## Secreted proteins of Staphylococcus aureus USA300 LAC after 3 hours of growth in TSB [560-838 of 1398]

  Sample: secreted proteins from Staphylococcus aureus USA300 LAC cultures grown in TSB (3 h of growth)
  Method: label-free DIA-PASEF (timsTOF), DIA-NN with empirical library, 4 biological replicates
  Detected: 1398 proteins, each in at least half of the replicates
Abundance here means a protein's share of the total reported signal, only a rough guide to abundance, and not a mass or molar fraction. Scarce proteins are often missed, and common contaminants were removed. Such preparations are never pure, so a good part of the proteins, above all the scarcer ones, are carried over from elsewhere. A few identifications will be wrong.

symbol,name,abundance (ppm),detected_in
fumC,Fumarate hydratase class II,110,4/4
ribH,"6,7-dimethyl-8-ribityllumazine synthase",110,4/4
SAUSA300_0129,Diacetyl reductase [(S)-acetoin forming],110,4/4
rnj1,Ribonuclease J 1,110,4/4
tgt,Queuine tRNA-ribosyltransferase,110,4/4
coaD,Phosphopantetheine adenylyltransferase,110,4/4
SAUSA300_2147,"Alcohol dehydrogenase, zinc-containing",110,4/4
murC,UDP-N-acetylmuramate--L-alanine ligase,110,4/4
secA1,Protein translocase subunit SecA 1,110,4/4
SAUSA300_1082,Pyridoxal phosphate homeostasis protein,110,4/4
SAUSA300_0804,Putative transcriptional regulator,110,4/4
gmk,Guanylate kinase,110,4/4
SAUSA300_1318,DegV family protein,110,4/4
SAUSA300_1321,Bacilliredoxin SAUSA300_1321,110,4/4
pdxT,Pyridoxal 5'-phosphate synthase subunit PdxT,110,4/4
mtlD,Mannitol-1-phosphate 5-dehydrogenase,110,4/4
sufS,Probable cysteine desulfurase,110,4/4
gltA,Citrate synthase,110,4/4
mnmG,tRNA uridine 5-carboxymethylaminomethyl modification enzyme MnmG,110,4/4
SAUSA300_0517,Putative TrmH family tRNA/rRNA methyltransferase,110,4/4
sdrC,Serine-aspartate repeat-containing protein C,110,4/4
SAUSA300_1229,"Hydrolase, haloacid dehalogenase-like family",110,4/4
SAUSA300_0579,Uncharacterized protein,110,4/4
scrB,Sucrose-6-phosphate hydrolase,110,4/4
SAUSA300_2130,Probable uridylyltransferase SAUSA300_2130,110,4/4
SAUSA300_1966,"Phi77 ORF014-like protein, phage anti-repressor protein",110,4/4
folD,Bifunctional protein FolD,110,4/4
SAUSA300_1942,Conserved hypothetical phage protein,110,4/4
nadE,NH(3)-dependent NAD(+) synthetase,110,4/4
SAUSA300_1070,"Acetyltransferase, GNAT family",100,4/4
SAUSA300_1916,Aminotransferase,100,4/4
prfA,Peptide chain release factor 1,100,4/4
hemB,Delta-aminolevulinic acid dehydratase,100,4/4
SAUSA300_2430,Uncharacterized lipoprotein SAUSA300_2430,100,4/4
coaE,Dephospho-CoA kinase,100,4/4
accD,Acetyl-coenzyme A carboxylase carboxyl transferase subunit beta,100,4/4
SAUSA300_0203,Putative lipoprotein,100,4/4
ebpS,Elastin-binding protein EbpS,100,4/4
SAUSA300_1090,Pseudouridine synthase,100,4/4
SAUSA300_2094,EVE domain-containing protein,100,4/4
apt,Adenine phosphoribosyltransferase,100,4/4
SAUSA300_1155,Zinc metalloprotease,100,4/4
vraR,DNA-binding response regulator,100,4/4
SAUSA300_2327,Pyridoxamine 5'-phosphate oxidase N-terminal domain-containing protein,100,4/4
SAUSA300_1240,UPF0154 protein SAUSA300_1240,100,4/4
gyrB,DNA gyrase subunit B,100,4/4
rex,Redox-sensing transcriptional repressor Rex,100,4/4
SAUSA300_2387,NAD dependent epimerase/dehydratase family protein,99,4/4
murB,UDP-N-acetylenolpyruvoylglucosamine reductase,99,4/4
SAUSA300_2358,"ABC transporter, permease protein",99,4/4
ndk,Nucleoside diphosphate kinase,99,4/4
SAUSA300_1171,Peptidase M16 C-terminal domain-containing protein,99,4/4
pepT,Peptidase T,99,4/4
dut,dUTP diphosphatase,98,3/4
pyrB,Aspartate carbamoyltransferase catalytic subunit,98,4/4
SAUSA300_1160,Uncharacterized protein,98,4/4
SAUSA300_0601,"Hydrolase, alpha/beta hydrolase fold family",98,4/4
ftsY,Signal recognition particle receptor FtsY,98,4/4
SAUSA300_2257,DUF1641 domain-containing protein,98,4/4
hemH,Coproporphyrin III ferrochelatase,98,4/4
uppP,Undecaprenyl-diphosphatase,97,4/4
SAUSA300_1495,Uncharacterized protein,97,4/4
walR,Transcriptional regulatory protein WalR,97,4/4
SAUSA300_1899,Isochorismatase-like domain-containing protein,97,4/4
gpsB,Cell cycle protein GpsB,96,4/4
rsbV,Anti-sigma factor antagonist,96,4/4
SAUSA300_1172,"Peptidase, M16 family",96,4/4
SAUSA300_0289,TIGR01741 family protein,96,4/4
gcvT,Aminomethyltransferase,95,4/4
hprK,HPr kinase/phosphorylase,95,4/4
pflB,Formate acetyltransferase,95,4/4
rpiA,Ribose-5-phosphate isomerase A,95,4/4
recQ,DNA helicase RecQ,94,3/4
dnaA,Chromosomal replication initiator protein DnaA,94,4/4
SAUSA300_1464,Dihydrolipoamide acetyltransferase component of pyruvate dehydrogenase complex,94,4/4
atpF,ATP synthase subunit b,94,4/4
SAUSA300_1973,Truncated beta-hemolysin,93,4/4
SAUSA300_1465,Pyruvate dehydrogenase E1 component subunit beta,93,4/4
SAUSA300_0430,Serine aminopeptidase S33 domain-containing protein,92,4/4
dapH,"2,3,4,5-tetrahydropyridine-2,6-dicarboxylate N-acetyltransferase",92,4/4
tarJ,Ribulose-5-phosphate reductase,92,4/4
SAUSA300_2518,Uncharacterized hydrolase SAUSA300_2518,91,4/4
phoB,Alkaline phosphatase,91,4/4
SAUSA300_1506,Thiamine-binding protein domain-containing protein,91,4/4
pyrF,Orotidine 5'-phosphate decarboxylase,91,4/4
SAUSA300_1787,HIT family protein,90,4/4
uvrA,UvrABC system protein A,89,4/4
nusB,Transcription antitermination protein NusB,89,4/4
agrA,Accessory gene regulator protein A,89,4/4
SAUSA300_0280,ESAT-6 secretion machinery protein EssA,89,4/4
SAUSA300_2085,DUF2750 domain-containing protein,89,4/4
rsmH,Ribosomal RNA small subunit methyltransferase H,88,4/4
SAUSA300_1585,THIF-type NAD/FAD binding fold domain-containing protein,88,4/4
SAUSA300_0841,Type II NADH:quinone oxidoreductase,88,4/4
SAUSA300_1081,Purine nucleoside phosphorylase,87,4/4
hemC,Porphobilinogen deaminase,87,4/4
femX,Lipid II:glycine glycyltransferase,87,4/4
cbf1,Cmp-binding-factor 1,87,4/4
SAUSA300_0114,HTH-type transcriptional regulator SarS,87,4/4
rluB,Pseudouridine synthase,87,4/4
map,Methionine aminopeptidase,87,4/4
lipM,Octanoyltransferase LipM,86,4/4
SAUSA300_1523,"Putative pyruvate, phosphate dikinase regulatory protein",86,4/4
SAUSA300_2087,Peptidase M20 domain-containing protein 2,85,4/4
pbp4,Penicillin-binding protein 4,85,4/4
isdE,High-affinity heme uptake system protein IsdE,84,4/4
rocD,Ornithine aminotransferase,84,4/4
guaC,GMP reductase,84,4/4
glmU,Bifunctional protein GlmU,84,4/4
panE,2-dehydropantoate 2-reductase,83,4/4
clpL,ATP-dependent Clp protease ATP-binding subunit ClpL,83,4/4
queF,NADPH-dependent 7-cyano-7-deazaguanine reductase,83,4/4
SAUSA300_0773,Putative staphylocoagulase,83,4/4
SAUSA300_0724,Putative lipoprotein,83,4/4
SAUSA300_0916,Putative phosphoesterase SAUSA300_0916,83,4/4
pth,Peptidyl-tRNA hydrolase,82,4/4
SAUSA300_1792,YhaN AAA domain-containing protein,82,4/4
proC,Pyrroline-5-carboxylate reductase,81,4/4
murE,UDP-N-acetylmuramoyl-L-alanyl-D-glutamate--L-lysine ligase,81,4/4
ubiE,Menaquinone biosynthesis methyltransferase ubiE,81,4/4
SAUSA300_2460,Acetyltransferase family protein,81,4/4
SAUSA300_0726,Glycerate kinase family protein,80,4/4
SAUSA300_0780,"Orthopoxovirus protein, PF05708 family",80,4/4
SAUSA300_1710,Putative lysophospholipase,80,4/4
SAUSA300_1183,"Pyruvate ferredoxin oxidoreductase, beta subunit",80,4/4
SAUSA300_0234,nitric oxide dioxygenase,80,4/4
SAUSA300_0913,Putative membrane protein,79,4/4
ald2,Alanine dehydrogenase 2,79,4/4
SAUSA300_0859,NADH-dependent flavin oxidoreductase,79,3/4
secF,Multifunctional fusion protein,78,4/4
SAUSA300_0349,DUF1398 domain-containing protein,78,4/4
SAUSA300_1691,Glutamyl-aminopeptidase,78,4/4
ybaK,Cys-tRNA(Pro)/Cys-tRNA(Cys) deacylase,77,4/4
SAUSA300_1059,Putative exotoxin 1,77,4/4
SAUSA300_0576,Putative Pyridine nucleotide-disulphide oxidoreductase,77,4/4
SAUSA300_1673,1-acyl-sn-glycerol-3-phosphate acyltransferases,77,4/4
SAUSA300_1894,Nicotinate phosphoribosyltransferase,77,4/4
SAUSA300_0556,SIS domain protein,77,4/4
aroC,Chorismate synthase,76,4/4
nagA,N-acetylglucosamine-6-phosphate deacetylase,76,4/4
ebh,Extracellular matrix-binding protein ebh,76,4/4
purF,Amidophosphoribosyltransferase,76,4/4
SAUSA300_0930,lipoate--protein ligase,76,4/4
murF,UDP-N-acetylmuramoyl-tripeptide--D-alanyl-D-alanine ligase,76,4/4
rsbU,Sigma-B regulation protein,75,4/4
carA,Carbamoyl phosphate synthase small chain,75,4/4
tmk,Thymidylate kinase,75,4/4
hemL2,"Glutamate-1-semialdehyde 2,1-aminomutase 2",75,4/4
SAUSA300_0474,Putative endoribonuclease L-PSP,74,4/4
fni,Isopentenyl-diphosphate delta-isomerase,74,4/4
rocF,Arginase,74,4/4
rpoF,RNA polymerase sigma factor,74,4/4
SAUSA300_2267,"Hydrolase, haloacid dehalogenase-like family",74,4/4
SAUSA300_2313,L-lactate permease,73,4/4
SAUSA300_1448,"Transcriptional regulator, Fur family",73,4/4
cidC,Pyruvate oxidase,73,4/4
SAUSA300_2473,Alpha/beta hydrolase fold-3 domain-containing protein,73,4/4
SAUSA300_1728,"Oxidoreductase, aldo/keto reductase family",73,4/4
truB,tRNA pseudouridine synthase B,73,4/4
rsmG,Ribosomal RNA small subunit methyltransferase G,72,4/4
SAUSA300_2272,Activator of Hsp90 ATPase homologue 1/2-like C-terminal domain-containing protein,72,4/4
SAUSA300_1020,Glycerophosphoryl diester phosphodiesterase family protein,72,4/4
ipdC,Alpha-keto-acid decarboxylase,72,4/4
cshA,DEAD-box ATP-dependent RNA helicase CshA,71,4/4
SAUSA300_1534,Uncharacterized protein,71,4/4
SAUSA300_0856,Kinase,71,4/4
SAUSA300_1136,Ribosome biogenesis GTPase A,71,4/4
der,GTPase Der,71,4/4
SAUSA300_0395,Exotoxin,71,4/4
SAUSA300_1536,Threonylcarbamoyladenosine tRNA methylthiotransferase MtaB,70,4/4
SAUSA300_2021,S1 RNA binding domain protein,70,4/4
queA,S-adenosylmethionine:tRNA ribosyltransferase-isomerase,70,4/4
murG,UDP-N-acetylglucosamine--N-acetylmuramyl-(pentapeptide) pyrophosphoryl-undecaprenol N-acetylglucosamine transferase,70,4/4
SAUSA300_0468,"Hydrolase, TatD family",69,4/4
SAUSA300_0923,Serine protease HtrA-like,69,4/4
ligA,DNA ligase,69,4/4
rsfS,Ribosomal silencing factor RsfS,69,4/4
SAUSA300_1369,Pyridine nucleotide-disulfide oxidoreductase,69,4/4
SAUSA300_0649,DUF47 domain-containing protein,69,4/4
SAUSA300_1581,Uncharacterized protein,68,4/4
rnhB,Ribonuclease HII,68,2/4
uvrB,UvrABC system protein B,68,4/4
prfC,Peptide chain release factor 3,68,4/4
SAUSA300_0628,Glycerol-3-phosphate cytidylyltransferase,68,4/4
alr,Alanine racemase,68,4/4
hsdM,site-specific DNA-methyltransferase (adenine-specific),67,4/4
SAUSA300_0767,Uncharacterized protein,67,4/4
SAUSA300_2517,Amidohydrolase family protein,67,4/4
SAUSA300_0252,"Glycosyl transferase, group 2 family protein",67,4/4
SAUSA300_0668,Uncharacterized protein,67,4/4
thrC,Threonine synthase,66,4/4
SAUSA300_1182,"Pyruvate ferredoxin oxidoreductase, alpha subunit",66,4/4
SAUSA300_1460,"Peptidase, M20/M25/M40 family",66,4/4
SAUSA300_0174,Uncharacterized protein,66,4/4
SAUSA300_0755,Glycolytic operon regulator,65,4/4
divIB,Cell division protein DivIB,65,4/4
SAUSA300_1351,Zinc metallopeptidase,64,4/4
dagK,Diacylglycerol kinase,64,4/4
estA,S-formylglutathione hydrolase,64,4/4
lepA,Elongation factor 4,64,4/4
pdp,Pyrimidine-nucleoside phosphorylase,63,4/4
moeA,Molybdopterin molybdenumtransferase,63,4/4
rimM,Ribosome maturation factor RimM,63,4/4
aldA,Putative aldehyde dehydrogenase AldA,63,4/4
SAUSA300_0483,Tetrapyrrole methylase family protein,63,4/4
SAUSA300_1692,PepSY domain-containing protein,62,4/4
SAUSA300_0701,Carboxyltransferase domain-containing protein,62,4/4
asd,Aspartate-semialdehyde dehydrogenase,62,4/4
SAUSA300_1658,DNA methylase adenine-specific domain-containing protein,62,4/4
SAUSA300_0247,Putative teichoic acid biosynthesis protein B,62,4/4
essB,Type VII secretion system protein EssB,62,4/4
SAUSA300_1911,"ABC transporter, ATP-binding protein",62,4/4
SAUSA300_2453,"ABC transporter, ATP-binding protein",61,4/4
mutM,Formamidopyrimidine-DNA glycosylase,61,3/4
egtUBC,Probable ergothioneine transporter EgtUBC,61,4/4
SAUSA300_0834,D-isomer specific 2-hydroxyacid dehydrogenase,61,4/4
hslV,ATP-dependent protease subunit HslV,61,4/4
tcaA,Membrane-associated protein TcaA,61,4/4
SAUSA300_0664,Uncharacterized protein,61,4/4
rny,Ribonuclease Y,60,4/4
SAUSA300_0821,"SUF system FeS assembly protein, NifU family",60,4/4
rlmH,Ribosomal RNA large subunit methyltransferase H,60,4/4
SAUSA300_1908,Uncharacterized protein,60,4/4
SAUSA300_1552,bis(5'-nucleosyl)-tetraphosphatase (symmetrical),60,4/4
SAUSA300_0591,"Acetyltransferase, GNAT family",60,4/4
SAUSA300_0553,DUF1806 family protein,59,4/4
SAUSA300_1805,Putative tRNA (cytidine(34)-2'-O)-methyltransferase,59,4/4
SAUSA300_0550,"Glycosyl transferase, group 1 family protein",59,4/4
SAUSA300_1050,dITP/XTP pyrophosphatase,59,4/4
SAUSA300_0103,Uncharacterized lipoprotein SAUSA300_0103,59,4/4
SAUSA300_0540,"HAD-superfamily hydrolase, subfamily IA, variant 1",59,4/4
SAUSA300_0814,Abi family protein,59,4/4
SAUSA300_1573,Putative pre-16S rRNA nuclease,59,4/4
msrB,Peptide methionine sulfoxide reductase MsrB,58,4/4
gtaB,UTP--glucose-1-phosphate uridylyltransferase,58,4/4
purR,Pur operon repressor,58,4/4
SAUSA300_0941,Putative ferrichrome ABC transporter,57,4/4
SAUSA300_1011,Uncharacterized protein,57,4/4
SAUSA300_2403,Putative lipoprotein,57,4/4
SAUSA300_0786,Organic hydroperoxide resistance protein-like,57,4/4
ald1,Alanine dehydrogenase 1,57,4/4
SAUSA300_0175,Putative lipoprotein,57,4/4
acsA,Putative long chain fatty acid-CoA ligase VraA,57,3/4
SAUSA300_1023,16S rRNA (Guanine(966)-N(2))-methyltransferase RsmD,57,4/4
SAUSA300_1230,Uncharacterized protein,56,4/4
SAUSA300_2317,Putative zinc-binding dehydrogenase,56,4/4
rlmN,Probable dual-specificity RNA methyltransferase RlmN,56,4/4
SAUSA300_1952,PhiPV083 ORF027-like protein,56,4/4
SAUSA300_1690,Putative thioredoxin,56,4/4
SAUSA300_2295,Uncharacterized protein,56,4/4
potD,"Spermidine/putrescine ABC transporter, spermidine/putrescine-binding protein",55,4/4
folB,"7,8-dihydroneopterin aldolase",55,4/4
fur,Ferric uptake regulation protein,55,4/4
rumA,"RNA methyltransferase, TrmA family",55,4/4
SAUSA300_0073,"Peptide ABC transporter, peptide-binding protein",55,4/4
SAUSA300_1181,TIGR00282 family metallophosphoesterase,55,4/4
SAUSA300_1450,"Oxidoreductase, aldo/keto reductase family",55,4/4
SAUSA300_1361,Heptaprenyl pyrophosphate synthase subunit A,55,4/4
sdhB,succinate dehydrogenase,54,4/4
SAUSA300_1800,RNA pseudouridylate synthase,54,4/4
SAUSA300_0621,Manganese transport regulator,54,4/4
SAUSA300_1520,tRNA (Adenine-N(1))-methyltransferase,54,4/4
rocA,1-pyrroline-5-carboxylate dehydrogenase,54,4/4
SAUSA300_1740,DUF4352 domain-containing protein,54,4/4
tsaD,tRNA N6-adenosine threonylcarbamoyltransferase,54,4/4
SAUSA300_1336,Uncharacterized protein,53,4/4
gpsA,Glycerol-3-phosphate dehydrogenase [NAD(P)+],53,4/4
SAUSA300_1376,Putative lipoprotein,53,4/4
SAUSA300_0732,YigZ family protein,53,4/4
SAUSA300_1729,NERD domain-containing protein,53,4/4
rpe,Ribulose-phosphate 3-epimerase,53,4/4
SAUSA300_0589,Aldo/keto reductase family protein,53,4/4
SAUSA300_1969,"Phi77 ORF011-like protein, phage transcriptional repressor",53,4/4
topA,DNA topoisomerase 1,52,4/4
SAUSA300_1170,"Transcriptional regulator, GntR family",52,4/4
SAUSA300_2296,Esterase-like protein,52,4/4
lexA,LexA repressor,52,3/4
rplP,Large ribosomal subunit protein uL16,51,4/4
era,GTPase Era,51,4/4